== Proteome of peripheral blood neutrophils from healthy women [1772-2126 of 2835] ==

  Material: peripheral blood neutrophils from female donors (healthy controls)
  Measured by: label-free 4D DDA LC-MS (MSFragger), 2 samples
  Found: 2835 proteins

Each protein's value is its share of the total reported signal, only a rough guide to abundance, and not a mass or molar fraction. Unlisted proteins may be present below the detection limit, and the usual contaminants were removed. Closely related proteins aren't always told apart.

Symbol	Description	Amount (ppm)
PI4KA	Phosphatidylinositol 4-kinase alpha	40
NID1	Nidogen-1	40
BAG6	Large proline-rich protein BAG6	40
NMNAT1	Nicotinamide/nicotinic acid mononucleotide adenylyltransferase 1	40
LILRA5	Immunoglobulin-like receptor subfamily A member 5	40
PRG3	Proteoglycan 3	40
APP	Amyloid-beta precursor protein	40
IKZF1	DNA-binding protein Ikaros	40
GOLM2	Protein GOLM2	40
RBM39	RNA-binding protein 39	40
APOC3	Apolipoprotein C-III	40
TIMM10	Mitochondrial import inner membrane translocase subunit Tim10	39
POTEE	POTE ankyrin domain family member E	39
KBTBD11	Kelch repeat and BTB domain-containing protein 11	39
GLO1	Lactoylglutathione lyase	39
DDX46	RNA helicase	39
STRN	Striatin	39
SART3	Spliceosome associated factor 3, U4/U6 recycling protein	39
FLNB	Filamin B	39
RAB3GAP1	Rab3 GTPase-activating protein catalytic subunit	39
TFRC	Transferrin receptor protein 1	39
STAT6	Signal transducer and activator of transcription 6	39
STAM2	Signal transducing adapter molecule 2	39
V9H1D9	Alpha globin	39
TRAPPC12	Trafficking protein particle complex subunit 12	39
SNRPB2	U2 small nuclear ribonucleoprotein B''	39
CHID1	Chitinase domain-containing protein 1	39
B4E3Q9	Vinculin	39
SF3A1	Splicing factor 3A subunit 1	39
NADK2	NAD kinase 2, mitochondrial	39
TMC8	Transmembrane channel-like protein 8	39
APRT	Adenine phosphoribosyltransferase	39
COPE	Coatomer subunit epsilon	39
B4E1Z4	Complement C2	39
PROS1	Protein S	39
B4DJ63	Serine hydroxymethyltransferase	39
CUL1	Cullin-1	39
RNPS1	RNA-binding protein with serine-rich domain 1	38
TRAPPC1	Trafficking protein particle complex subunit 1	38
RANBP1	Ran-specific GTPase-activating protein	38
PRPF40A	Pre-mRNA-processing factor 40 homolog A	38
B4E162	cDNA FLJ56281, highly similar to 6-phosphofructokinase, muscle type	38
SH3KBP1	SH3 domain-containing kinase-binding protein 1	38
AOAH	Acyloxyacyl hydrolase	38
HMGB3	High mobility group protein B3	38
MPST	3-mercaptopyruvate sulfurtransferase	38
EIF6	Eukaryotic translation initiation factor 6	38
ESD	S-formylglutathione hydrolase	38
SEH1L	Nucleoporin SEH1	38
DCTN6	Dynactin subunit 6	38
EPS15	Epidermal growth factor receptor substrate 15	38
NDUFS7	NADH dehydrogenase [ubiquinone] iron-sulfur protein 7, mitochondrial	38
UFD1	Ubiquitin recognition factor in ER-associated degradation protein 1	38
SRSF2	Serine/arginine-rich splicing factor 2	38
CARS2	Probable cysteine--tRNA ligase, mitochondrial	38
EXOC2	Exocyst complex component 2	38
TMEM192	Transmembrane protein 192	38
NFAM1	NFAT activation molecule 1	38
RBM14	RNA-binding protein 14	38
FAM98B	Protein FAM98B	38
RECQL	ATP-dependent DNA helicase Q1	37
VBP1	Prefoldin subunit 3	37
ITIH1	Inter-alpha-trypsin inhibitor heavy chain H1	37
IGHG2	Immunoglobulin heavy constant gamma 2	37
EEF1E1	Eukaryotic translation elongation factor 1 epsilon-1	37
SAP18	Histone deacetylase complex subunit SAP18	37
SNX3	Sorting nexin-3	37
B7Z4B7	cDNA FLJ52561, highly similar to Four and a half LIM domains protein 1	37
NADSYN1	Glutamine-dependent NAD(+) synthetase	37
LPGAT1	Acyl-CoA:lysophosphatidylglycerol acyltransferase 1	37
MAP1S	Microtubule-associated protein 1S	37
LRPAP1	Alpha-2-macroglobulin receptor-associated protein	37
ETF1	Eukaryotic peptide chain release factor subunit 1	37
PITRM1	Presequence protease, mitochondrial	37
PRPF6	Pre-mRNA-processing factor 6	37
CLINT1	Clathrin interactor 1	37
SMC2	Structural maintenance of chromosomes protein 2	37
TMC6	Transmembrane channel-like protein 6	37
ABHD16A	Phosphatidylserine lipase ABHD16A	36
KYAT3	Kynurenine--oxoglutarate transaminase 3	36
QARS1	Glutamine--tRNA ligase	36
SEC16A	Protein transport protein sec16	36
PPP1R9B	Neurabin-2	36
MTMR3	Phosphatidylinositol-3,5-bisphosphate 3-phosphatase MTMR3	36
GLUD2	Glutamate dehydrogenase 2, mitochondrial	36
CALU	Calumenin	36
RAC1	Ras-related C3 botulinum toxin substrate 1	36
SARNP	SAP domain-containing ribonucleoprotein	36
DDX19B	ATP-dependent RNA helicase DDX19B	36
SEC62	Translocation protein SEC62	36
EMILIN1	EMILIN-1	36
PAFAH1B2	Platelet-activating factor acetylhydrolase IB subunit alpha2	36
YTHDF1	YTH domain-containing family protein 1	36
IKBKB	Inhibitor of nuclear factor kappa-B kinase subunit beta	36
CALCOCO2	Calcium-binding and coiled-coil domain-containing protein 2	36
PGLS	6-phosphogluconolactonase	36
HLA-F	HLA class I histocompatibility antigen, alpha chain F	36
CNDP2	Cytosolic non-specific dipeptidase	36
ARHGAP18	Rho GTPase-activating protein 18	36
USP47	Ubiquitin carboxyl-terminal hydrolase 47	36
RBMX	RNA-binding motif protein, X chromosome	36
LUC7L2	Putative RNA-binding protein Luc7-like 2	36
CPPED1	Serine/threonine-protein phosphatase CPPED1	35
SKIC8	Superkiller complex protein 8	35
BNIP2	BCL2/adenovirus E1B 19 kDa protein-interacting protein 2	35
EIF5B	Eukaryotic translation initiation factor 5B	35
PNN	Pinin	35
CMPK1	UMP-CMP kinase	35
SEC23IP	SEC23-interacting protein	35
BTK	Tyrosine-protein kinase BTK	35
RPL14	Large ribosomal subunit protein eL14	35
TUBG1	Tubulin gamma-1 chain	35
SF3A3	Splicing factor 3A subunit 3	35
CIB1	Calcium and integrin-binding protein 1	35
RPL28	Large ribosomal subunit protein eL28	35
EIF3E	Eukaryotic translation initiation factor 3 subunit E	35
QKI	KH domain-containing RNA-binding protein QKI	35
TAX1BP1	Tax1-binding protein 1	35
AP1S2	AP-1 complex subunit sigma-2	35
APOE	Apolipoprotein E	35
RPS6KA3	Ribosomal protein S6 kinase alpha-3	34
B7Z4C7	cDNA FLJ57321, moderately similar to Moesin	34
BRCC3	Lys-63-specific deubiquitinase BRCC36	34
TRAF2	TNF receptor-associated factor 2	34
PXN	Paxillin	34
A8K5T0	cDNA FLJ75416, highly similar to Homo sapiens complement factor H (CFH), mRNA	34
GMPPA	Mannose-1-phosphate guanylyltransferase regulatory subunit alpha	34
HEBP1	Heme-binding protein 1	34
LRRC59	Leucine-rich repeat-containing protein 59	34
C4A	Complement C4-A	34
GFUS	GDP-L-fucose synthase	34
ITGA9	Integrin alpha-9	34
RHEB	GTP-binding protein Rheb	34
RPL10	Ribosomal protein L10	34
HMGA1	High mobility group protein HMG-I/HMG-Y	34
GPX4	Phospholipid hydroperoxide glutathione peroxidase GPX4	34
NAPRT	Nicotinate phosphoribosyltransferase	34
TOMM70	Mitochondrial import receptor subunit TOM70	34
LSM3	U6 snRNA-associated Sm-like protein LSm3	34
UBE2K	Ubiquitin-conjugating enzyme E2 K	34
RANBP2	E3 SUMO-protein ligase RanBP2	34
GART	Trifunctional purine biosynthetic protein adenosine-3	34
SYNGR1	Synaptogyrin-1	34
COPS8	COP9 signalosome complex subunit 8	34
NRM	Nurim	34
TNPO3	Transportin-3	34
RPL23	Large ribosomal subunit protein uL14	34
FRYL	Protein furry homolog-like	34
EXOC1	Exocyst complex component 1	34
NCEH1	Neutral cholesterol ester hydrolase 1	34
SMS	Spermine synthase	34
KGD4	Alpha-ketoglutarate dehydrogenase component 4	33
CALD1	Caldesmon	33
RBM12	RNA-binding protein 12	33
DEGS1	Sphingolipid delta(4)-desaturase DES1	33
THUMPD1	THUMP domain-containing protein 1	33
CLCN7	H(+)/Cl(-) exchange transporter 7	33
LRPPRC	Leucine-rich PPR motif-containing protein, mitochondrial	33
EIF2AK2	Interferon-induced, double-stranded RNA-activated protein kinase	33
TBC1D2B	TBC1 domain family member 2B	33
EMC2	ER membrane protein complex subunit 2	33
POR	NADPH--cytochrome P450 reductase	33
PIP4P1	Type 1 phosphatidylinositol 4,5-bisphosphate 4-phosphatase	33
HACD3	Very-long-chain (3R)-3-hydroxyacyl-CoA dehydratase 3	33
POLR2E	DNA-directed RNA polymerases I, II, and III subunit RPABC1	33
SLC2A5	Solute carrier family 2, facilitated glucose transporter member 5	33
HAGH	Hydroxyacylglutathione hydrolase, mitochondrial	33
MGAT1	Alpha-1,3-mannosyl-glycoprotein 2-beta-N-acetylglucosaminyltransferase	33
CTDSP1	Carboxy-terminal domain RNA polymerase II polypeptide A small phosphatase 1	33
IFITM3	Interferon-induced transmembrane protein 3	33
RALGAPA2	Ral GTPase-activating protein subunit alpha-2	33
TMEM160	Transmembrane protein 160	33
MRE11	Double-strand break repair protein MRE11	32
ICAM1	Intercellular adhesion molecule 1	32
PDXK	Pyridoxal kinase	32
CC2D1B	Coiled-coil and C2 domain-containing protein 1B	32
NDUFA5	NADH dehydrogenase [ubiquinone] 1 alpha subcomplex subunit 5	32
NOP56	Nucleolar protein 56	32
EBP	3-beta-hydroxysteroid-Delta(8),Delta(7)-isomerase	32
HZGJ	Dynein axonemal assembly factor 10	32
PRAM1	PML-RARA-regulated adapter molecule 1	32
RPRD1B	Regulation of nuclear pre-mRNA domain-containing protein 1B	32
RPL19	Large ribosomal subunit protein eL19	32
AQR	RNA helicase aquarius	32
SRSF9	Serine/arginine-rich splicing factor 9	32
AP2A2	AP-2 complex subunit alpha-2	32
CPOX	Oxygen-dependent coproporphyrinogen-III oxidase, mitochondrial	32
GNPDA1	Glucosamine-6-phosphate deaminase 1	32
GLG1	Golgi apparatus protein 1	32
MTARC1	Mitochondrial amidoxime-reducing component 1	32
SRGAP3:RAF1	SRGAP3:RAF1 fusion protein	32
LONP1	Lon protease homolog, mitochondrial	32
ARHGAP30	Rho GTPase-activating protein 30	32
ADH5	Alcohol dehydrogenase class-3	31
NFYC	Nuclear transcription factor Y subunit gamma	31
B4DMJ5	cDNA FLJ53012, highly similar to Tubulin beta-7 chain	31
FKBP8	Peptidyl-prolyl cis-trans isomerase FKBP8	31
GALNT7	N-acetylgalactosaminyltransferase 7	31
H1-0	Histone H1.0	31
NUP153	Nuclear pore complex protein Nup153	31
CHUK	Inhibitor of nuclear factor kappa-B kinase subunit alpha	31
HLA-DPB1	HLA class II histocompatibility antigen, DP beta 1 chain	31
AGFG1	Arf-GAP domain and FG repeat-containing protein 1	31
C1QC	Complement C1q subcomponent subunit C	31
WDR91	WD repeat-containing protein 91	31
NSUN2	RNA cytosine C(5)-methyltransferase NSUN2	31
SUMF2	Inactive C-alpha-formylglycine-generating enzyme 2	31
ECE1	Endothelin-converting enzyme 1	31
B4DQI7	cDNA FLJ58042, highly similar to Protein NipSnap1	31
ABCB6	ATP-binding cassette sub-family B member 6	31
HGSNAT	Heparan-alpha-glucosaminide N-acetyltransferase	31
NDUFB4	NADH dehydrogenase [ubiquinone] 1 beta subcomplex subunit 4	30
ALYREF	THO complex subunit 4	30
B4DHT9	cDNA FLJ58812, highly similar to Endoplasmin (Heat shock protein 90kDa beta member 1)	30
HRG	Histidine-rich glycoprotein	30
B7Z552	cDNA FLJ51033, highly similar to Lysosomal acid phosphatase	30
CACYBP	Calcyclin-binding protein	30
SEL1L	Protein sel-1 homolog 1	30
DNASE1L1	Deoxyribonuclease-1-like 1	30
GOLGA2	Golgin subfamily A member 2	30
MECP2	Methyl-CpG-binding protein 2	30
EWSR1	RNA-binding protein EWS	30
WAS	Actin nucleation-promoting factor WAS	30
FDPS	Farnesyl pyrophosphate synthase	30
POLR2B	DNA-directed RNA polymerase II subunit RPB2	30
RUFY1	RUN and FYVE domain-containing protein 1	30
NDUFS4	NADH dehydrogenase [ubiquinone] iron-sulfur protein 4, mitochondrial	30
B4DLN1	cDNA FLJ60124, highly similar to Mitochondrial dicarboxylate carrier	30
VPS35L	VPS35 endosomal protein-sorting factor-like	30
BMX	Cytoplasmic tyrosine-protein kinase BMX	30
TKFC	Triokinase/FMN cyclase	30
B4DLV5	cDNA FLJ57161, highly similar to Guanine nucleotide-binding protein subunit beta 4	30
TRIP12	E3 ubiquitin-protein ligase TRIP12	30
PEX11B	Peroxisomal membrane protein 11B	30
MEFV	Pyrin	30
RHOT1	Mitochondrial Rho GTPase 1	30
RNASEL	2-5A-dependent ribonuclease	29
RDX	Radixin	29
UGP2	UTP--glucose-1-phosphate uridylyltransferase	29
PTPRCAP	Protein tyrosine phosphatase receptor type C-associated protein	29
PTPA	Serine/threonine-protein phosphatase 2A activator	29
NDUFB7	NADH dehydrogenase [ubiquinone] 1 beta subcomplex subunit 7	29
AFG3L2	Mitochondrial inner membrane m-AAA protease component AFG3L2	29
ARHGAP20	Rho GTPase-activating protein 20	29
TLR1	Toll-like receptor 1	29
RUSF1	RUS family member 1	29
RPL32	Large ribosomal subunit protein eL32	29
NDUFA2	NADH dehydrogenase [ubiquinone] 1 alpha subcomplex subunit 2	29
COPS5	COP9 signalosome complex subunit 5	29
APOL2	Apolipoprotein L2	29
CARM1	Histone-arginine methyltransferase CARM1	29
DPEP2	Dipeptidase 2	29
ERBIN	Erbin	29
GALNT2	Polypeptide N-acetylgalactosaminyltransferase 2	29
PRKAA1	5'-AMP-activated protein kinase catalytic subunit alpha-1	29
HNRNPDL	Heterogeneous nuclear ribonucleoprotein D-like	29
CPQ	Carboxypeptidase Q	29
PFDN1	Prefoldin subunit 1	29
TRABD	TraB domain-containing protein	29
PIGK	GPI-anchor transamidase	29
PPM1B	Protein phosphatase 1B	29
SORD	Sorbitol dehydrogenase	29
SYNE3	Nesprin-3	28
FASN	Fatty acid synthase	28
PAK2	Serine/threonine-protein kinase PAK 2	28
MARS1	Methionine--tRNA ligase, cytoplasmic	28
SERPING1	Plasma protease C1 inhibitor	28
VPS33A	Vacuolar protein sorting-associated protein 33A	28
EXOC7	Exocyst complex component 7	28
SMARCA2	SWI/SNF-related matrix-associated actin-dependent regulator of chromatin subfamily A member 2	28
B4DZT3	cDNA FLJ50934, highly similar to Lamin-B1	28
PPA1	Inorganic pyrophosphatase	28
ERGIC1	Endoplasmic reticulum-Golgi intermediate compartment protein 1	28
RPS6KA5	Ribosomal protein S6 kinase alpha-5	28
CHMP3	Charged multivesicular body protein 3	28
A8K9B9	cDNA FLJ77391, highly similar to Homo sapiens EH-domain containing 4 (EHD4), mRNA	28
LSM4	U6 snRNA-associated Sm-like protein LSm4	28
CLPB	Mitochondrial disaggregase	28
DKFZp781E0833	Uncharacterized protein DKFZp781E0833	28
ACBD3	Golgi resident protein GCP60	28
LYST	Lysosomal-trafficking regulator	28
UFL1	E3 UFM1-protein ligase 1	28
C4BPA	C4b-binding protein alpha chain	28
A0A1W2PNV4	Actin-related protein 2/3 complex subunit 1A	28
XPOT	Exportin-T	28
PNPLA6	Patatin like phospholipase domain containing 6	28
SEC61B	Protein transport protein Sec61 subunit beta	27
GRN	Progranulin	27
CD14	Monocyte differentiation antigen CD14	27
ITGA2	Integrin alpha-2	27
MARCKSL1	MARCKS-related protein	27
IDH3B	Isocitrate dehydrogenase [NAD] subunit beta, mitochondrial	27
NUDC	Nuclear migration protein nudC	27
P2RX4	P2X purinoceptor 4	27
BAZ1B	Tyrosine-protein kinase BAZ1B	27
PURA	Transcriptional activator protein Pur-alpha	27
NPLOC4	Nuclear protein localization protein 4 homolog	27
MYCBP	c-Myc-binding protein	27
NUDT5	ADP-sugar pyrophosphatase	27
TIPRL	TIP41-like protein	27
MYCBP2	E3 ubiquitin-protein ligase MYCBP2	27
SERPINB9	Serpin B9	27
PIP4K2B	Phosphatidylinositol 5-phosphate 4-kinase type-2 beta	27
RPS5	Small ribosomal subunit protein uS7	27
MYL4	Myosin light chain 4	27
MLKL	Mixed lineage kinase domain-like protein	27
SON	Protein SON	27
NQO2	Ribosyldihydronicotinamide dehydrogenase [quinone]	27
TIMM9	Mitochondrial import inner membrane translocase subunit Tim9	27
KIF2A	Kinesin-like protein KIF2A	27
TMBIM6	Bax inhibitor 1	27
TFG	Protein TFG	27
RAD21	Double-strand-break repair protein rad21 homolog	26
SRPK1	SRSF protein kinase 1	26
MYLK	Myosin light chain kinase, smooth muscle	26
GBF1	Golgi-specific brefeldin A-resistance guanine nucleotide exchange factor 1	26
TRA2B	Transformer-2 protein homolog beta	26
CLEC16A	Protein CLEC16A	26
B3KY63	DNA helicase	26
DDB1	DNA damage-binding protein 1	26
RPS24	Small ribosomal subunit protein eS24	26
EIF3M	Eukaryotic translation initiation factor 3 subunit M	26
PCYOX1L	Prenylcysteine oxidase 1-like	26
KHDRBS1	KH domain-containing, RNA-binding, signal transduction-associated protein 1	26
GCLC	Glutamate--cysteine ligase catalytic subunit	26
PTPN12	Tyrosine-protein phosphatase non-receptor type 12	26
GLOD4	Glyoxalase domain-containing protein 4	26
CAMKK2	Calcium/calmodulin-dependent protein kinase kinase 2	26
KNG1	Kininogen-1	26
NUP35	Nucleoporin NUP35	26
SNX1	Sorting nexin-1	26
CCZ1B	Vacuolar fusion protein CCZ1 homolog B	26
ACIN1	Apoptotic chromatin condensation inducer in the nucleus	26
SNAPIN	SNARE-associated protein Snapin	26
hCG_1745555	HCG1745555, isoform CRA_b	26
TAOK1	Serine/threonine-protein kinase TAO1	25
RNF20	E3 ubiquitin-protein ligase BRE1A	25
UBE2M	NEDD8-conjugating enzyme Ubc12	25
SEMA4A	Semaphorin 4A	25
GAK	Cyclin-G-associated kinase	25
JAGN1	Protein jagunal homolog 1	25
CASP1	Caspase-1	25
SLC25A40	Mitochondrial glutathione transporter SLC25A40	25
TRAPPC2L	Trafficking protein particle complex subunit 2-like protein	25
SCFD1	Sec1 family domain-containing protein 1	25
POLR2A	DNA-directed RNA polymerase II subunit RPB1	25
CEBPE	CCAAT/enhancer-binding protein epsilon	25
NDUFB1	NADH dehydrogenase [ubiquinone] 1 beta subcomplex subunit 1	25
GRPEL1	GrpE protein homolog 1, mitochondrial	25
SLC25A13	Electrogenic aspartate/glutamate antiporter SLC25A13, mitochondrial	25
CRYZ	Quinone oxidoreductase	25
RGPD3	RanBP2-like and GRIP domain-containing protein 3	25
TBC1D10C	Carabin	25
CD37	Leukocyte antigen CD37	25
GMPPB	Mannose-1-phosphate guanylyltransferase catalytic subunit beta	25